# PF1286 hypothetical protein PF1286 in Pyrococcus furiosus

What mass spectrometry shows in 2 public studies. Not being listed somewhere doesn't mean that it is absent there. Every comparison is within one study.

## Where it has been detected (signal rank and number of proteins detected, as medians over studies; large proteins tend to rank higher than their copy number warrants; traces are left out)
* cultured cells; rank 430 of 780 (2 studies, 410 to 440)

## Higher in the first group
* severe heat shock (2 h) vs control, in Pyrococcus furiosus DSM 3638 cells: 1.8-fold (n=2)
* severe heat shock (3 h) vs control, in Pyrococcus furiosus DSM 3638 cells: 3.1-fold (n=2)